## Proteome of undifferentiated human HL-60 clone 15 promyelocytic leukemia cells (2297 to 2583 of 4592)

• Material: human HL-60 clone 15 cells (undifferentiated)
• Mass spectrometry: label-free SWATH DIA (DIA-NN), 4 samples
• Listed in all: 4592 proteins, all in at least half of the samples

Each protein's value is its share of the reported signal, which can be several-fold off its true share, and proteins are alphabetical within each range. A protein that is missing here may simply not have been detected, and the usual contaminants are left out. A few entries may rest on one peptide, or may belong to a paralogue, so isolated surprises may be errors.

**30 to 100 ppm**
• ABCD3 – ATP-binding cassette sub-family D member 3 [P28288]
• ABT1 – Activator of basal transcription 1 [Q9ULW3]
• ACACA – Acetyl-CoA carboxylase 1 [Q13085]
• ACAP1 – Arf-GAP with coiled-coil, ANK repeat and PH domain-containing protein 1 [Q15027]
• ACY1 – Aminoacylase-1 [Q03154]
• ADA – Adenosine deaminase [P00813]
• ADD1 – Alpha-adducin [P35611]
• ADI1 – Acireductone dioxygenase [Q9BV57]
• AGL – Glycogen debranching enzyme [P35573]
• AK3 – GTP:AMP phosphotransferase AK3, mitochondrial [Q9UIJ7]
• ALDH4A1 – Delta-1-pyrroline-5-carboxylate dehydrogenase, mitochondrial [P30038]
• ANKRD44 – Serine/threonine-protein phosphatase 6 regulatory ankyrin repeat subunit B [Q8N8A2]
• AP3D1 – AP-3 complex subunit delta-1 [O14617]
• AP3M1 – AP-3 complex subunit mu-1 [Q9Y2T2]
• ARHGEF18 – Rho guanine nucleotide exchange factor 18 [Q6ZSZ5]
• ARMC1 – Armadillo repeat-containing protein 1 [Q9NVT9]
• ATP2B4 – Plasma membrane calcium-transporting ATPase 4 [P23634]
• ATXN3 – Ataxin-3 [P54252]
• BAG1 – BAG family molecular chaperone regulator 1 [Q99933]
• BCKDHB – 2-oxoisovalerate dehydrogenase subunit beta, mitochondrial [P21953]
• BCKDK – Branched-chain alpha-ketoacid dehydrogenase kinase [O14874]
• BCL7A/BCL7C – B-cell CLL/lymphoma 7 protein family member A [Q4VC05]
• BLM – RecQ-like DNA helicase BLM [P54132]
• BLOC1S2 – Biogenesis of lysosome-related organelles complex 1 subunit 2 [Q6QNY1]
• BTK – Tyrosine-protein kinase BTK [Q06187]
• CBR3/CBR1 – Carbonyl reductase [NADPH] 3 [O75828]
• CCDC6 – Coiled-coil domain-containing protein 6 [Q16204]
• CD55 – Complement decay-accelerating factor [P08174]
• CDKN2AIP – CDKN2A-interacting protein [Q9NXV6]
• CFAP20 – Cilia- and flagella-associated protein 20 [Q9Y6A4]
• CGGBP1 – CGG triplet repeat-binding protein 1 [Q9UFW8]
• CHAMP1 – Chromosome alignment-maintaining phosphoprotein 1 [Q96JM3]
• CHEK2 – Serine/threonine-protein kinase Chk2 [O96017]
• CHID1 – Chitinase domain-containing protein 1 [Q9BWS9]
• CHLSN – Protein cholesin [Q9BRJ6]
• CHMP1A – Charged multivesicular body protein 1a [Q9HD42]
• CIAPIN1 – Anamorsin [Q6FI81]
• CKAP5 – Cytoskeleton-associated protein 5 [Q14008]
• CLIC4 – Chloride intracellular channel protein 4 [Q9Y696]
• CLINT1 – Clathrin interactor 1 [Q14677]
• CLUH – Clustered mitochondria protein homolog [O75153]
• COA3 – Cytochrome c oxidase assembly factor 3 homolog, mitochondrial [Q9Y2R0]
• COA6 – Cytochrome c oxidase assembly factor 6 homolog [Q5JTJ3]
• COG3 – Conserved oligomeric Golgi complex subunit 3 [Q96JB2]
• COG7 – Conserved oligomeric Golgi complex subunit 7 [P83436]
• COQ9 – Ubiquinone biosynthesis protein COQ9, mitochondrial [O75208]
• CPSF1 – Cleavage and polyadenylation specificity factor subunit 1 [Q10570]
• CRNKL1 – Crooked neck-like protein 1 [Q9BZJ0]
• CTPS2 – CTP synthase 2 [Q9NRF8]
• CYB5R1 – NADH-cytochrome b5 reductase 1 [Q9UHQ9]
• CYBRD1 – Plasma membrane ascorbate-dependent reductase CYBRD1 [Q53TN4]
• DBR1 – Lariat debranching enzyme [Q9UK59]
• DBT – Lipoamide acyltransferase component of branched-chain alpha-keto acid dehydrogenase complex, mitochondrial [P11182]
• DCAF1 – DDB1- and CUL4-associated factor 1 [Q9Y4B6]
• DCAF7 – DDB1- and CUL4-associated factor 7 [P61962]
• DEF6 – Differentially expressed in FDCP 6 homolog [Q9H4E7]
• DFFA – DNA fragmentation factor subunit alpha [O00273]
• DGUOK – Deoxyguanosine kinase, mitochondrial [Q16854]
• DMAC1 – Distal membrane-arm assembly complex protein 1 [Q96GE9]
• DNAJC13 – DnaJ homolog subfamily C member 13 [O75165]
• DNM1 – Dynamin-1 [Q05193]
• DRG2 – Developmentally-regulated GTP-binding protein 2 [P55039]
• DYNC1LI1 – Cytoplasmic dynein 1 light intermediate chain 1 [Q9Y6G9]
• EEFSEC – Selenocysteine-specific elongation factor [P57772]
• ELMOD2 – ELMO domain-containing protein 2 [Q8IZ81]
• EMC3 – ER membrane protein complex subunit 3 [Q9P0I2]
• ERAP2 – Endoplasmic reticulum aminopeptidase 2 [Q6P179]
• ERG28 – Ergosterol biosynthetic protein 28 homolog [Q9UKR5]
• ERLIN2 – Erlin-2 [O94905]
• EXOC4 – Exocyst complex component 4 [Q96A65]
• EXOSC5 – Exosome complex component RRP46 [Q9NQT4]
• FAF1 – FAS-associated factor 1 [Q9UNN5]
• FDXR – NADPH:adrenodoxin oxidoreductase, mitochondrial [P22570]
• GABPA – GA-binding protein alpha chain [Q06546]
• GATAD2A – Transcriptional repressor p66-alpha [Q86YP4]
• GEMIN4 – Gem-associated protein 4 [P57678]
• GGA1 – ADP-ribosylation factor-binding protein GGA1 [Q9UJY5]
• GHDC – GH3 domain-containing protein [Q8N2G8]
• GID8 – Glucose-induced degradation protein 8 homolog [Q9NWU2]
• GLUL – Glutamine synthetase [P15104]
• GMIP – GEM-interacting protein [Q9P107]
• GMPPA – Mannose-1-phosphate guanylyltransferase regulatory subunit alpha [Q96IJ6]
• GNB3/GNB1/GNB2/… – Guanine nucleotide-binding protein G(I)/G(S)/G(T) subunit beta-3 [P16520]
• GNL1 – Guanine nucleotide-binding protein-like 1 [P36915]
• GTF2H2/GTF2H2C – General transcription factor IIH subunit 2 [Q13888]
• GTF3C5 – General transcription factor 3C polypeptide 5 [Q9Y5Q8]
• HAGH – Hydroxyacylglutathione hydrolase, mitochondrial [Q16775]
• HBS1L – HBS1-like protein [Q9Y450]
• HDAC6 – Protein deacetylase HDAC6 [Q9UBN7]
• HEATR1 – HEAT repeat-containing protein 1 [Q9H583]
• HEATR3 – HEAT repeat-containing protein 3 [Q7Z4Q2]
• HEXB – Beta-hexosaminidase subunit beta [P07686]
• HIBADH – 3-hydroxyisobutyrate dehydrogenase, mitochondrial [P31937]
• HPF1 – Histone PARylation factor 1 [Q9NWY4]
• HS1BP3 – HCLS1-binding protein 3 [Q53T59]
• HSPA13 – Heat shock 70 kDa protein 13 [P48723]
• HSPA14 – Heat shock 70 kDa protein 14 [Q0VDF9]
• HSPA4L/HSPA4/HSPH1 – Heat shock 70 kDa protein 4L [O95757]
• IAH1 – Isoamyl acetate-hydrolyzing esterase 1 homolog [Q2TAA2]
• IDH3B – Isocitrate dehydrogenase [NAD] subunit beta, mitochondrial [O43837]
• IFI30 – Gamma-interferon-inducible lysosomal thiol reductase [P13284]
• IFT25 – Intraflagellar transport protein 25 homolog [Q9Y547]
• IREB2 – Iron-responsive element-binding protein 2 [P48200]
• IRGQ – Immunity-related GTPase family Q protein [Q8WZA9]
• ITPR2/ITPR1 – Inositol 1,4,5-trisphosphate-gated calcium channel ITPR2 [Q14571]
• KDM3B – Lysine-specific demethylase 3B [Q7LBC6]
• KDM5C – Lysine-specific demethylase 5C [P41229]
• KIAA0930 – Uncharacterized protein KIAA0930 [Q6ICG6]
• KIF11 – Kinesin-like protein KIF11 [P52732]
• KIF22 – Kinesin-like protein KIF22 [Q14807]
• KPNA4 – Importin subunit alpha-3 [O00629]
• KPNA6 – Importin subunit alpha-7 [O60684]
• LCLAT1 – Lysocardiolipin acyltransferase 1 [Q6UWP7]
• LDHAL6B – L-lactate dehydrogenase A-like 6B [Q9BYZ2]
• LEMD2 – LEM domain-containing protein 2 [Q8NC56]
• LGALS3 – Galectin-3 [P17931]
• LSM1 – U6 snRNA-associated Sm-like protein LSm1 [O15116]
• LSM14A – Protein LSM14 homolog A [Q8ND56]
• LYPLAL1 – Lysophospholipase-like protein 1 [Q5VWZ2]
• LZTFL1 – Leucine zipper transcription factor-like protein 1 [Q9NQ48]
• MAN2A1 – Alpha-mannosidase 2 [Q16706]
• MAN2C1 – Alpha-mannosidase 2C1 [Q9NTJ4]
• MAP2K1 – Dual specificity mitogen-activated protein kinase kinase 1 [Q02750]
• MAP2K3 – Dual specificity mitogen-activated protein kinase kinase 3 [P46734]
• MAPKAPK3 – MAP kinase-activated protein kinase 3 [Q16644]
• MARCKS – Myristoylated alanine-rich C-kinase substrate [P29966]
• MDN1 – Midasin [Q9NU22]
• MGST3 – Glutathione S-transferase 3, mitochondrial [O14880]
• MMAB – Corrinoid adenosyltransferase MMAB [Q96EY8]
• MOB4 – MOB-like protein phocein [Q9Y3A3]
• MPDU1 – Mannose-P-dolichol utilization defect 1 protein [O75352]
• MRI1 – Methylthioribose-1-phosphate isomerase [Q9BV20]
• MROH1 – Maestro heat-like repeat-containing protein family member 1 [Q8NDA8]
• MRPL2 – Large ribosomal subunit protein uL2m [Q5T653]
• MRPL21 – Large ribosomal subunit protein bL21m [Q7Z2W9]
• MRPL22 – Large ribosomal subunit protein uL22m [Q9NWU5]
• MRPL23 – Large ribosomal subunit protein uL23m [Q16540]
• MRPL40 – Large ribosomal subunit protein mL40 [Q9NQ50]
• MRPL41 – Large ribosomal subunit protein mL41 [Q8IXM3]
• MRPL45 – Large ribosomal subunit protein mL45 [Q9BRJ2]
• MRPL47 – Large ribosomal subunit protein uL29m [Q9HD33]
• MRPL50 – Large ribosomal subunit protein mL50 [Q8N5N7]
• MRPS22 – Small ribosomal subunit protein mS22 [P82650]
• MRPS25 – Small ribosomal subunit protein mS25 [P82663]
• MRPS6 – Small ribosomal subunit protein bS6m [P82932]
• MSRA – Mitochondrial peptide methionine sulfoxide reductase [Q9UJ68]
• MSRB3 – Methionine-R-sulfoxide reductase B3 [Q8IXL7]
• MTHFD1L – Monofunctional C1-tetrahydrofolate synthase, mitochondrial [Q6UB35]
• MVD – Diphosphomevalonate decarboxylase [P53602]
• MVK – Mevalonate kinase [Q03426]
• MYCBP2 – E3 ubiquitin-protein ligase MYCBP2 [O75592]
• NAA25 – N-alpha-acetyltransferase 25, NatB auxiliary subunit [Q14CX7]
• NAA50 – N-alpha-acetyltransferase 50 [Q9GZZ1]
• NADK – NAD kinase [O95544]
• NADK2 – NAD kinase 2, mitochondrial [Q4G0N4]
• NARS2 – Asparaginyl-tRNA synthetase [Q96I59]
• NAT14 – Probable N-acetyltransferase 14 [Q8WUY8]
• NDUFB1 – NADH dehydrogenase [ubiquinone] 1 beta subcomplex subunit 1 [O75438]
• NECAP2 – Adaptin ear-binding coat-associated protein 2 [Q9NVZ3]
• NELFB – Negative elongation factor B [Q8WX92]
• NEMF – Ribosome quality control complex subunit NEMF [O60524]
• NEMP1 – Nuclear envelope integral membrane protein 1 [O14524]
• NKRF – NF-kappa-B-repressing factor [O15226]
• NME3 – Nucleoside diphosphate kinase 3 [Q13232]
• NOL11 – Nucleolar protein 11 [Q9H8H0]
• NOL7 – U3 small nucleolar RNA-associated protein NOL7 [Q9UMY1]
• NPC1 – NPC intracellular cholesterol transporter 1 [O15118]
• NQO2 – Ribosyldihydronicotinamide dehydrogenase [quinone] [P16083]
• NRDC – Nardilysin [O43847]
• NRF1 – Nuclear respiratory factor 1 [Q16656]
• NSRP1 – Nuclear speckle splicing regulatory protein 1 [Q9H0G5]
• NTPCR – Cancer-related nucleoside-triphosphatase [Q9BSD7]
• NUBP2 – Cytosolic Fe-S cluster assembly factor NUBP2 [Q9Y5Y2]
• NUDT4 – Diphosphoinositol polyphosphate phosphohydrolase 2 [Q9NZJ9]
• NUP133 – Nuclear pore complex protein Nup133 [Q8WUM0]
• NUP35 – Nucleoporin NUP35 [Q8NFH5]
• NXF1 – Nuclear RNA export factor 1 [Q9UBU9]
• OCIAD2 – OCIA domain-containing protein 2 [Q56VL3]
• OGDH – 2-oxoglutarate dehydrogenase complex component E1 [Q02218]
• OGFR – Opioid growth factor receptor [Q9NZT2]
• OS9 – Protein OS-9 [Q13438]
• OTUD6B – Deubiquitinase OTUD6B [Q8N6M0]
• PAIP1 – Polyadenylate-binding protein-interacting protein 1 [Q9H074]
• PARN – Poly(A)-specific ribonuclease PARN [O95453]
• PCDHGA9/PCDHGA8 – Protocadherin gamma-A9 [Q9Y5G4]
• PCLAF – PCNA-associated factor [Q15004]
• PCYOX1L – Prenylcysteine oxidase 1-like [Q8NBM8]
• PFDN4 – Prefoldin subunit 4 [Q9NQP4]
• PHPT1 – 14 kDa phosphohistidine phosphatase [Q9NRX4]
• PIGS – GPI-anchor transamidase component PIGS [Q96S52]
• PIGT – GPI-anchor transamidase component PIGT [Q969N2]
• PIK3AP1 – Phosphoinositide 3-kinase adapter protein 1 [Q6ZUJ8]
• PIP4P1 – Type 1 phosphatidylinositol 4,5-bisphosphate 4-phosphatase [Q86T03]
• PKD1 – Polycystin-1 [P98161]
• PNKP – Bifunctional polynucleotide phosphatase/kinase [Q96T60]
• PNPO – Pyridoxine-5'-phosphate oxidase [Q9NVS9]
• POGZ – Pogo transposable element with ZNF domain [Q7Z3K3]
• POLD2 – DNA polymerase delta subunit 2 [P49005]
• POLR1B – DNA-directed RNA polymerase I subunit RPA2 [Q9H9Y6]
• POLR1G – DNA-directed RNA polymerase I subunit RPA34 [O15446]
• POLR2C – DNA-directed RNA polymerase II subunit RPB3 [P19387]
• POR – NADPH--cytochrome P450 reductase [P16435]
• PPM1A – Protein phosphatase 1A [P35813]
• PPP2CA – Serine/threonine-protein phosphatase 2A catalytic subunit alpha isoform [P67775]
• PPP2R2A – Serine/threonine-protein phosphatase 2A 55 kDa regulatory subunit B alpha isoform [P63151]
• PPP6R1 – Serine/threonine-protein phosphatase 6 regulatory subunit 1 [Q9UPN7]
• PPP6R3 – Serine/threonine-protein phosphatase 6 regulatory subunit 3 [Q5H9R7]
• PRKAG1 – 5'-AMP-activated protein kinase subunit gamma-1 [P54619]
• PRRC1 – Protein PRRC1 [Q96M27]
• PSMD10 – 26S proteasome non-ATPase regulatory subunit 10 [O75832]
• PTPA – Serine/threonine-protein phosphatase 2A activator [Q15257]
• PTPN18 – Tyrosine-protein phosphatase non-receptor type 18 [Q99952]
• PTPRA/PTPRE – Receptor-type tyrosine-protein phosphatase alpha [P18433]
• PTRH2 – Peptidyl-tRNA hydrolase 2, mitochondrial [Q9Y3E5]
• PTTG1IP – Pituitary tumor-transforming gene 1 protein-interacting protein [P53801]
• PWP2 – Periodic tryptophan protein 2 homolog [Q15269]
• PYCR2 – Pyrroline-5-carboxylate reductase 2 [Q96C36]
• PYGB – Glycogen phosphorylase, brain form [P11216]
• QSOX1 – Sulfhydryl oxidase 1 [O00391]
• RAMAC – RNA guanine-N7 methyltransferase activating subunit [Q9BTL3]
• RBBP5 – Retinoblastoma-binding protein 5 [Q15291]
• RBM15 – RNA-binding protein 15 [Q96T37]
• RBM7 – RNA-binding protein 7 [Q9Y580]
• RCOR1 – REST corepressor 1 [Q9UKL0]
• RELA – Transcription factor p65 [Q04206]
• REXO4 – RNA exonuclease 4 [Q9GZR2]
• RNF13 – E3 ubiquitin-protein ligase RNF13 [O43567]
• RNF7 – RING-box protein 2 [Q9UBF6]
• RRP15 – RRP15-like protein [Q9Y3B9]
• SAMSN1 – SAM domain-containing protein SAMSN-1 [Q9NSI8]
• SAP30BP – SAP30-binding protein [Q9UHR5]
• SBDS – Ribosome maturation protein SBDS [Q9Y3A5]
• SCARB1 – Scavenger receptor class B member 1 [Q8WTV0]
• SCO2 – Protein SCO2 homolog, mitochondrial [O43819]
• SCPEP1 – Retinoid-inducible serine carboxypeptidase [Q9HB40]
• SEC23IP – SEC23-interacting protein [Q9Y6Y8]
• SERPINB6/SERPINB8 – Serpin B6 [P35237]
• SLC37A4 – Glucose-6-phosphate exchanger SLC37A4 [O43826]
• SLC39A11 – Zinc transporter ZIP11 [Q8N1S5]
• SLK – STE20-like serine/threonine-protein kinase [Q9H2G2]
• SMAP – Small acidic protein [O00193]
• SMC2 – Structural maintenance of chromosomes protein 2 [O95347]
• SMNDC1 – Survival of motor neuron-related-splicing factor 30 [O75940]
• SNAPIN – SNARE-associated protein Snapin [O95295]
• SNF8 – Vacuolar-sorting protein SNF8 [Q96H20]
• SPAG9 – C-Jun-amino-terminal kinase-interacting protein 4 [O60271]
• SPNS1 – Protein spinster homolog 1 [Q9H2V7]
• SQSTM1 – Sequestosome-1 [Q13501]
• SRPK1 – SRSF protein kinase 1 [Q96SB4]
• SSU72 – RNA polymerase II subunit A C-terminal domain phosphatase SSU72 [Q9NP77]
• STAT6 – Signal transducer and activator of transcription 6 [P42226]
• STK17B – Serine/threonine-protein kinase 17B [O94768]
• STUB1 – E3 ubiquitin-protein ligase CHIP [Q9UNE7]
• STX12 – Syntaxin-12 [Q86Y82]
• STXBP5 – Syntaxin-binding protein 5 [Q5T5C0]
• SUDS3 – Sin3 histone deacetylase corepressor complex component SDS3 [Q9H7L9]
• TAX1BP1 – Tax1-binding protein 1 [Q86VP1]
• TBC1D23 – TBC1 domain family member 23 [Q9NUY8]
• TBC1D5 – TBC1 domain family member 5 [Q92609]
• TBL2 – Transducin beta-like protein 2 [Q9Y4P3]
• TERF2IP – Telomeric repeat-binding factor 2-interacting protein 1 [Q9NYB0]
• TGFB1 – Transforming growth factor beta-1 proprotein [P01137]
• TIMM8A – Mitochondrial import inner membrane translocase subunit Tim8 A [O60220]
• TM7SF3 – Transmembrane 7 superfamily member 3 [Q9NS93]
• TM9SF4 – Transmembrane 9 superfamily member 4 [Q92544]
• TMEM106B – Transmembrane protein 106B [Q9NUM4]
• TNPO2 – Transportin-2 [O14787]
• TPRKB – EKC/KEOPS complex subunit TPRKB [Q9Y3C4]
• TSG101 – Tumor susceptibility gene 101 protein [Q99816]
• TXLNA – Alpha-taxilin [P40222]
• TXNL4A – Thioredoxin-like protein 4A [P83876]
• UBE3A – Ubiquitin-protein ligase E3A [Q05086]
• UGDH – UDP-glucose 6-dehydrogenase [O60701]
• UPF3B – Regulator of nonsense transcripts 3B [Q9BZI7]
• UQCRQ – Cytochrome b-c1 complex subunit 8 [O14949]
• UROD – Uroporphyrinogen decarboxylase [P06132]
• USP10 – Ubiquitin carboxyl-terminal hydrolase 10 [Q14694]
• UTP4 – U3 small nucleolar RNA-associated protein 4 homolog [Q969X6]
• WASF2 – Actin-binding protein WASF2 [Q9Y6W5]
• WDFY1 – WD repeat and FYVE domain-containing protein 1 [Q8IWB7]
• WDR43 – WD repeat-containing protein 43 [Q15061]
• XAB2 – Pre-mRNA-splicing factor SYF1 [Q9HCS7]
• XPO5 – Exportin-5 [Q9HAV4]
• ZC3H11A – Zinc finger CCCH domain-containing protein 11A [O75152]
• ZMAT2 – Zinc finger matrin-type protein 2 [Q96NC0]
• ZPR1 – Zinc finger protein ZPR1 [O75312]
• ZZEF1 – Zinc finger ZZ-type and EF-hand domain-containing protein 1 [O43149]